Phosphorylation sites in cultured mouse cortical neurons after Slk shRNA knockdown versus control lentivirus

Primary cortical neurons from embryonic mouse cortex were grown in culture and transduced with a lentivirus that expresses either a short hairpin RNA against Ste20-like kinase (Slk) or an empty control vector. Slk is a serine/threonine kinase of the germinal-centre family that shapes the cytoskeleton and, in neurons, guides dendrite growth and the stability of inhibitory synapses. Whole-cell lysates were digested, labelled with isobaric tags, enriched for phosphopeptides and compared between the two conditions.

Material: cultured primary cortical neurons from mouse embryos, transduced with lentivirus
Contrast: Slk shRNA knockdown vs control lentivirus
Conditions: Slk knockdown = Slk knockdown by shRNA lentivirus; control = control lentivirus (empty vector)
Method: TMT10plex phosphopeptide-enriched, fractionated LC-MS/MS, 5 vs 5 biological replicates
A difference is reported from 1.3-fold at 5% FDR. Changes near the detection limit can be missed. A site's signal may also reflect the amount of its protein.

Of 14001 phosphorylation sites tested, none was higher and 12 lower in “Slk knockdown” than in “control”.

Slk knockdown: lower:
gene,residue,accession,protein,fold change,consistent replicates
Spata20,S756,Q80YT5,Spermatogenesis-associated protein 20,2.6×,5/5
Slk,T554,O54988,STE20-like serine/threonine-protein kinase,2.4×,5/5
Slk,S666,O54988,STE20-like serine/threonine-protein kinase,1.9×,5/5
Rpl17,S5,Q9CPR4,Large ribosomal subunit protein uL22,1.7×,5/5
Cdk1,T14,P11440,Cyclin-dependent kinase 1,1.7×,5/5
Igf2bp1,S181,O88477,Insulin-like growth factor 2 mRNA-binding protein 1,1.6×,5/5
Peak1,S716,Q69Z38,Inactive tyrosine-protein kinase PEAK1,1.4×,5/5
Ildr2,S638,B5TVM2,Immunoglobulin-like domain-containing receptor 2,1.4×,5/5
Peak1,S1206,Q69Z38,Inactive tyrosine-protein kinase PEAK1,1.4×,5/5
Peak1,S569,Q69Z38,Inactive tyrosine-protein kinase PEAK1,1.4×,5/5
Ctps1,S575,P70698,CTP synthase 1,1.4×,5/5
Dido1,T1206,Q8C9B9,Death-inducer obliterator 1,1.3×,5/5

Two phosphosites on Slk itself, T554 and S666, are among the most reduced, as expected when the kinase's own protein level falls; site levels here are not corrected for protein abundance. Three sites on the pseudokinase PEAK1 fall together, as does the inhibitory T14 site of Cdk1. The study reports four independent replicates, so the five samples per condition are not all independent cultures.